Sus scrofa GUK1, Guanylate kinase

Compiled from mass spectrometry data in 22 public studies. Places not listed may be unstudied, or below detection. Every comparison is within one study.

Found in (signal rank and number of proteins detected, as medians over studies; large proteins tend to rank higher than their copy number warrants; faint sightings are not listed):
- retina | no. 72 of 610 (3 studies, 57 to 83)
- peripheral blood mononuclear cells | no. 630 of 2800 (1 study)
- stomach fundus | no. 640 of 2400 (1 study)
- granulosa cells | no. 930 of 4300 (1 study)
- cerebral cortex | no. 1000 of 4600 (1 study)
- duodenum | no. 960 of 3500 (1 study)
- ileum | no. 1100 of 3300 (1 study)
- proximal colon | no. 1200 of 3500 (1 study)
- endometrium | no. 1500 of 5100 (1 study)
- pancreas | no. 1900 of 6500 (2 studies, 1800 to 2100)
- pancreatic ductal organoids | no. 2200 of 8300 (1 study)
- oocytes | no. 1100 of 1700 (1 study)
- caudate nucleus | no. 1900 of 5100 (1 study)
- lung | no. 1700 of 4200 (2 studies, 1500 to 2000)
- pituitary gland | no. 2100 of 6400 (1 study)
- liver | no. 2000 of 5600 (1 study)
- cecum | no. 1600 of 3500 (1 study)
- right ventricle | no. 2300 of 5000 (1 study)
- left atrium | no. 2300 of 5200 (1 study)
- heart left ventricle | no. 2000 of 3500 (1 study)
- left ventricle | no. 2400 of 5000 (1 study)
- right atrium | no. 2400 of 5200 (1 study)
- anterior pituitary cells | no. 2800 of 6400 (1 study)
- kidney | no. 2000 of 3300 (1 study)
- lung lower lobe | no. 2000 of 3200 (1 study)
- lung | no. 2400 of 4600 (1 study)
- distal colon | no. 2200 of 3200 (1 study)